# I79_000224 – Adenine phosphoribosyltransferase, Cricetulus griseus [G3GRT0]

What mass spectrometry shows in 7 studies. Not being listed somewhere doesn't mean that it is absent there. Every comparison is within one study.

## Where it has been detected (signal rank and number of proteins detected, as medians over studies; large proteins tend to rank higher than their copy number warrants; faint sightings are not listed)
- CHO cells	rank 200 of 1100 (1 study)
- CHO-K1 cells	rank 650 of 3700 (4 studies, 98 to 850)
- CHO-K1GS cells	rank 1000 of 4700 (1 study)

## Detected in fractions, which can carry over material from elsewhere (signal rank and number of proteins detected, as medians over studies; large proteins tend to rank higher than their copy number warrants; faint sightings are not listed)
- CHO cells, culture medium	rank 220 of 1400 (1 study)
- CHO cells, subcellular fractions pooled	rank 470 of 4600 (1 study)